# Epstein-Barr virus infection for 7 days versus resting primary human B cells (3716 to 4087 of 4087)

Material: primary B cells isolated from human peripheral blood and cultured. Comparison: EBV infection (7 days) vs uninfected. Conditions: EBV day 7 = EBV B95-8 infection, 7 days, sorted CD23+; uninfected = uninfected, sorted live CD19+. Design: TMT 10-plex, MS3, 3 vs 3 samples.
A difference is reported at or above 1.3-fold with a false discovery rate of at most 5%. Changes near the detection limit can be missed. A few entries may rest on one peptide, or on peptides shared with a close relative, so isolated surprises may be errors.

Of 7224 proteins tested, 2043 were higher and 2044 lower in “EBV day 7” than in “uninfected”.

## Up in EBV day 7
Symbol	Fold change	Consistent replicates	q
PRRC2A	1.4×	3/3	0.003
DUS3L	1.4×	3/3	0.005
RMND5A	1.4×	3/3	0.009
HEXA	1.4×	3/3	0.02
COMMD4	1.4×	3/3	0.02
GATAD2A	1.4×	3/3	0.002
TOP1	1.4×	3/3	0.002
RPL10	1.4×	3/3	0.001
ZKSCAN1	1.4×	3/3	0.02
RCL1	1.4×	3/3	0.009
TMEM263	1.4×	3/3	0.03
APP	1.4×	3/3	0.03
GATB	1.4×	3/3	0.006
IFIT5	1.4×	3/3	0.003
KAT14	1.4×	3/3	0.02
DHX29	1.4×	3/3	0.002
DGCR8	1.4×	3/3	0.007
CNOT11	1.4×	3/3	0.01
CELF1	1.4×	3/3	0.009
MARS2	1.4×	3/3	0.01
CCT2	1.4×	3/3	0.002
EIF2AK3	1.4×	3/3	0.03
TUT7	1.4×	3/3	0.004
GTF3C3	1.4×	3/3	0.007
ANAPC4	1.4×	2/2	0.05
HDAC10	1.4×	3/3	0.04
CCT8	1.4×	3/3	0.002
CCT7	1.4×	3/3	0.002
GTF2E2	1.4×	3/3	0.004
PAG1	1.4×	3/3	0.02
MRPL32	1.4×	3/3	0.007
TACO1	1.4×	3/3	0.04
TGS1	1.4×	3/3	0.01
GNPAT	1.4×	3/3	0.008
RBIS	1.4×	3/3	0.006
TOX4	1.4×	3/3	0.01
CRELD1	1.4×	3/3	0.04
PDZD8	1.4×	3/3	0.03
RPS8	1.4×	3/3	0.006
NOL11	1.4×	3/3	0.008
COQ8B	1.4×	3/3	0.02
TXNDC17	1.4×	3/3	0.02
IFI30	1.4×	3/3	0.01
DDX54	1.4×	3/3	0.004
USP22	1.4×	3/3	0.04
IREB2	1.4×	3/3	0.005
NAT10	1.4×	3/3	0.006
YWHAE	1.4×	3/3	0.001
WDR12	1.4×	3/3	0.007
BAG6	1.4×	3/3	0.01
ABCE1	1.4×	3/3	0.02
SAMHD1	1.4×	3/3	0.01
DDX47	1.4×	3/3	0.009
PGP	1.4×	3/3	0.03
AGAP2	1.4×	3/3	0.007
LDAH	1.4×	3/3	0.02
EIF3I	1.4×	3/3	0.002
HACL1	1.4×	3/3	0.04
PAIP2B	1.4×	3/3	0.03
RPP40	1.4×	3/3	0.02
DDX31	1.4×	3/3	0.004
RPS27	1.4×	3/3	0.02
FOXK2	1.4×	3/3	0.01
TACC3	1.4×	3/3	0.02
BMP2K	1.4×	3/3	0.008
CKAP5	1.4×	3/3	0.002
RLIG1	1.4×	3/3	0.04
PARP14	1.4×	3/3	0.005
RRS1	1.4×	3/3	0.003
DSTN	1.4×	3/3	0.01
CSNK2A2	1.4×	3/3	0.007
ABCB10	1.4×	3/3	0.01
PRXL2A	1.4×	3/3	0.04
DDX60	1.4×	3/3	0.007
MANF	1.4×	3/3	0.01
GPR183	1.4×	3/3	0.02
POLK	1.4×	3/3	0.008
ATP11C	1.4×	3/3	0.03
SRP72	1.4×	3/3	0.004
ALDH4A1	1.4×	3/3	0.03
MNAT1	1.4×	3/3	0.01
GID8	1.3×	3/3	0.02
HAUS5	1.3×	3/3	0.02
UNC13D	1.3×	3/3	0.02
INTS14	1.3×	3/3	0.01
CCT5	1.3×	3/3	0.003
EEF1E1	1.3×	3/3	0.005
CCDC117	1.3×	3/3	0.03
EIF4E	1.3×	3/3	0.003
C3orf38	1.3×	3/3	0.03
CAPN15	1.3×	3/3	0.03
EMG1	1.3×	3/3	0.01
PSAP	1.3×	3/3	0.007
SLC4A1AP	1.3×	3/3	0.004
NFX1	1.3×	3/3	0.007
GPX7	1.3×	3/3	0.03
HSD17B7	1.3×	3/3	0.05
EGLN1	1.3×	3/3	0.02
CCDC43	1.3×	3/3	0.006
ACY1	1.3×	3/3	0.02
PGD	1.3×	3/3	0.006
MOSPD2	1.3×	3/3	0.01
CCNT1	1.3×	3/3	0.02
MRPL45	1.3×	3/3	0.01
PDRG1	1.3×	3/3	0.03
GTF2H1	1.3×	3/3	0.04
RCOR1	1.3×	3/3	0.04
CDC23	1.3×	3/3	0.01
SAMD9L	1.3×	3/3	0.007
ZNF292	1.3×	3/3	0.008
EEF1A2	1.3×	3/3	0.004
CUL1	1.3×	3/3	0.003
RPS21	1.3×	3/3	0.003
GM2A	1.3×	3/3	0.05
ADSL	1.3×	3/3	0.007
SGPP1	1.3×	3/3	0.02
DDX27	1.3×	3/3	0.003
CDK5RAP2	1.3×	3/3	0.007
TRIM56	1.3×	3/3	0.007
NT5C3B	1.3×	3/3	0.03
NUDT9	1.3×	3/3	0.009
GUF1	1.3×	3/3	0.01
UCHL5	1.3×	3/3	0.03
GTF3C1	1.3×	3/3	0.006
ARF6	1.3×	3/3	0.02
LARS2	1.3×	3/3	0.005
TNIP1	1.3×	3/3	0.007
ZC3H15	1.3×	3/3	0.006
HSPE1	1.3×	3/3	0.002
TARS2	1.3×	3/3	0.01
GSS	1.3×	3/3	0.01
TDRD7	1.3×	3/3	0.01
DHX30	1.3×	3/3	0.006
RPL14	1.3×	3/3	0.004
PSMD11	1.3×	3/3	0.007
PHF21A	1.3×	3/3	0.02
PRRC2C	1.3×	3/3	0.003
CCDC59	1.3×	3/3	0.02
BRIX1	1.3×	3/3	0.02
GAPDHS	1.3×	3/3	0.05
COG4	1.3×	3/3	0.03
MLEC	1.3×	3/3	0.005
CDYL	1.3×	3/3	0.009
PEX1	1.3×	3/3	0.01
BIRC6	1.3×	3/3	0.003
ZBTB33	1.3×	3/3	0.009
RPS16	1.3×	3/3	0.005
RSL1D1	1.3×	3/3	0.003
VPS33B	1.3×	3/3	0.02
DNAJC19	1.3×	3/3	0.007
ODR4	1.3×	3/3	0.02
EIF6	1.3×	3/3	0.04
MRPL38	1.3×	3/3	0.01
PSMD8	1.3×	3/3	0.01
EDC4	1.3×	3/3	0.004
RAP1GDS1	1.3×	3/3	0.01
CWC27	1.3×	3/3	0.03
PEX14	1.3×	3/3	0.01
PFDN4	1.3×	3/3	0.04
EDC3	1.3×	3/3	0.006
ANP32B	1.3×	3/3	0.01
EIF3G	1.3×	3/3	0.004
MRRF	1.3×	3/3	0.009
EIF4B	1.3×	3/3	0.002
SDAD1	1.3×	3/3	0.004
TUBGCP4	1.3×	3/3	0.03
HM13	1.3×	3/3	0.04
PTGES3	1.3×	3/3	0.008
MAN2A1	1.3×	3/3	0.03
CDC26	1.3×	3/3	0.05
PAIP1	1.3×	3/3	0.01
PWP2	1.3×	3/3	0.01
METTL5	1.3×	3/3	0.04
FUT8	1.3×	3/3	0.02
RAP1A	1.3×	3/3	0.02
VAPB	1.3×	3/3	0.02
MGA	1.3×	3/3	0.02
RAN	1.3×	3/3	0.004
UPF1	1.3×	3/3	0.008
ATAD2B	1.3×	3/3	0.02
SPAG9	1.3×	3/3	0.007
KCTD10	1.3×	3/3	0.05
TRIM24	1.3×	3/3	0.02
ITGB2	1.3×	3/3	0.01
RACK1	1.3×	3/3	0.006

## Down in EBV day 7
Gene	Fold change	Consistent replicates	q
PDCD10	1.4×	3/3	0.01
RNF2	1.4×	3/3	0.03
HNRNPL	1.4×	3/3	0.001
FHIP2A	1.4×	3/3	0.02
MED12	1.4×	3/3	0.004
SRF	1.4×	3/3	0.01
RPTOR	1.4×	3/3	0.003
NDUFC2	1.4×	3/3	0.006
ATP6V0D1	1.4×	3/3	0.02
KANSL3	1.4×	3/3	0.03
MCU	1.4×	3/3	0.02
IDH3B	1.4×	3/3	0.007
DDX39B	1.4×	3/3	0.004
RAB24	1.4×	3/3	0.02
CREBBP	1.4×	3/3	0.004
WBP2	1.4×	3/3	0.03
POLG	1.4×	3/3	0.009
FLNB	1.4×	3/3	0.007
FHL1	1.4×	3/3	0.006
NDUFV2	1.4×	3/3	0.02
PICALM	1.4×	3/3	0.004
SYNRG	1.4×	3/3	0.004
IQSEC1	1.4×	3/3	0.003
MTHFSD	1.4×	3/3	0.006
TRAPPC11	1.4×	3/3	0.004
UBA7	1.4×	3/3	0.02
KRI1	1.4×	3/3	0.002
EVI5	1.4×	3/3	0.04
SUB1	1.4×	3/3	0.01
TRIM38	1.4×	3/3	0.02
TFG	1.4×	3/3	0.02
MDP1	1.4×	3/3	0.02
RABGAP1	1.4×	3/3	0.003
YLPM1	1.4×	3/3	0.001
SSB	1.4×	3/3	0.003
TFE3	1.4×	3/3	0.007
MAP4K2	1.4×	3/3	0.007
ACTA2	1.4×	3/3	0.001
GMFB	1.4×	3/3	0.01
CHMP3	1.4×	3/3	0.01
ATP5F1B	1.4×	3/3	0.002
PPP6R1	1.4×	3/3	0.007
COX6C	1.4×	3/3	0.009
HPS5	1.4×	3/3	0.005
DDX1	1.4×	3/3	0.003
OSBPL8	1.4×	3/3	0.03
EXOC4	1.4×	3/3	0.005
AIP	1.4×	3/3	0.006
RBM6	1.4×	3/3	0.004
TSSC4	1.4×	3/3	0.02
ETFA	1.4×	3/3	0.003
AP4B1	1.4×	3/3	0.04
SNX8	1.4×	3/3	0.01
TFIP11	1.4×	3/3	0.004
AKAP10	1.4×	3/3	0.03
RBM8A	1.4×	3/3	0.02
ACTR8	1.4×	3/3	0.02
SAMM50	1.4×	3/3	0.009
COMMD3-BMI1	1.4×	3/3	0.01
ERCC6	1.4×	3/3	0.006
PRPF38A	1.4×	3/3	0.02
PRKDC	1.4×	3/3	0.002
STAM2	1.4×	3/3	0.03
RBM5	1.4×	3/3	0.007
HNRNPDL	1.4×	3/3	0.003
TFEB	1.4×	3/3	0.005
GSTM1	1.4×	3/3	0.01
KIF21B	1.3×	3/3	0.03
NFATC1	1.3×	3/3	0.02
RANBP3	1.3×	3/3	0.002
ELF2	1.3×	3/3	0.01
WDR1	1.3×	3/3	0.002
MYO9B	1.3×	3/3	0.004
LILRB1	1.3×	3/3	0.01
CBLB	1.3×	3/3	0.04
UBE2V2	1.3×	3/3	0.01
OXR1	1.3×	3/3	0.02
DIDO1	1.3×	3/3	0.002
ATG16L1	1.3×	3/3	0.007
DDX23	1.3×	3/3	0.002
YTHDC1	1.3×	3/3	0.006
HARS2	1.3×	3/3	0.02
MTIF3	1.3×	3/3	0.04
LIMD1	1.3×	3/3	0.05
PPP6C	1.3×	3/3	0.01
GPATCH11	1.3×	3/3	0.02
DYRK1A	1.3×	3/3	0.006
ERI3	1.3×	3/3	0.006
PLPBP	1.3×	3/3	0.04
ZNF280D	1.3×	3/3	0.01
ATP5PD	1.3×	3/3	0.005
NDUFS1	1.3×	3/3	0.007
MAP2K6	1.3×	3/3	0.02
ARRB2	1.3×	3/3	0.02
RNH1	1.3×	3/3	0.003
POLR2B	1.3×	3/3	0.002
PDS5A	1.3×	3/3	0.003
KDM6A	1.3×	3/3	0.03
ATP11B	1.3×	3/3	0.01
SLC12A6	1.3×	3/3	0.03
NCOA6	1.3×	3/3	0.008
PAWR	1.3×	3/3	0.02
SUMO1	1.3×	3/3	0.01
PPP6R2	1.3×	3/3	0.01
ARFGEF2	1.3×	3/3	0.004
TNIK	1.3×	3/3	0.005
SACM1L	1.3×	3/3	0.003
CC2D1B	1.3×	3/3	0.008
NAA16	1.3×	3/3	0.02
APIP	1.3×	3/3	0.004
DAAM1	1.3×	3/3	0.009
SIRT1	1.3×	3/3	0.009
ROCK1	1.3×	3/3	0.002
CUL3	1.3×	3/3	0.003
SPCS3	1.3×	3/3	0.04
DOCK10	1.3×	3/3	0.002
FERMT3	1.3×	3/3	0.005
DCTN2	1.3×	3/3	0.004
CHCHD3	1.3×	3/3	0.003
CENPV	1.3×	3/3	0.03
NOP58	1.3×	3/3	0.003
MYO1C	1.3×	3/3	0.006
CCDC32	1.3×	3/3	0.02
MORF4L1	1.3×	3/3	0.01
BAZ1B	1.3×	3/3	0.003
IDH1	1.3×	3/3	0.02
FNBP4	1.3×	3/3	0.04
CWF19L1	1.3×	3/3	0.005
ACADSB	1.3×	3/3	0.02
MAP4K1	1.3×	3/3	0.01
HACD3	1.3×	3/3	0.03
OTUD4	1.3×	3/3	0.01
MLLT1	1.3×	3/3	0.01
PLRG1	1.3×	3/3	0.007
CARMIL1	1.3×	3/3	0.01
TYK2	1.3×	3/3	0.03
SNRPA	1.3×	3/3	0.007
CFL1	1.3×	3/3	0.02
RAD50	1.3×	3/3	0.002
CELF2	1.3×	3/3	0.006
GPALPP1	1.3×	3/3	0.02
DCTN3	1.3×	3/3	0.004
FBL	1.3×	3/3	0.005
NUMB	1.3×	3/3	0.02
ABCB7	1.3×	3/3	0.02
RBM42	1.3×	3/3	0.02
GTPBP3	1.3×	3/3	0.05
MCCC1	1.3×	3/3	0.006
LPGAT1	1.3×	3/3	0.04
USP28	1.3×	3/3	0.01
NUBPL	1.3×	3/3	0.02
DCTN4	1.3×	3/3	0.009
PUS1	1.3×	3/3	0.009
ATP5F1C	1.3×	3/3	0.005
POM121C	1.3×	3/3	0.02
DFFB	1.3×	3/3	0.03
NUP133	1.3×	3/3	0.007
PREX1	1.3×	3/3	0.01
GALNT1	1.3×	3/3	0.02
CDC73	1.3×	3/3	0.006
NHP2	1.3×	3/3	0.007
PKN2	1.3×	3/3	0.05
NDUFV1	1.3×	3/3	0.008
PIP4K2C	1.3×	3/3	0.05
PAN3	1.3×	3/3	0.01
H0YHG0	1.3×	3/3	0.003
EXOSC7	1.3×	3/3	0.02
TNRC6B	1.3×	3/3	0.004
TRAPPC13	1.3×	3/3	0.009
TAF2	1.3×	3/3	0.01
MINK1	1.3×	3/3	0.02
SAFB	1.3×	3/3	0.005
BECN1	1.3×	3/3	0.01
MOB3A	1.3×	3/3	0.01
RAD23A	1.3×	3/3	0.02
UBE2N	1.3×	3/3	0.02
DDX17	1.3×	3/3	0.003
CIZ1	1.3×	3/3	0.02
RBM12	1.3×	3/3	0.006
RHBDF2	1.3×	3/3	0.04
MAPKAP1	1.3×	3/3	0.03
TRIP12	1.3×	3/3	0.006
IMMT	1.3×	3/3	0.002
WTAP	1.3×	3/3	0.04
CHAMP1	1.3×	3/3	0.003
RPRD2	1.3×	3/3	0.008
ESD	1.3×	3/3	0.004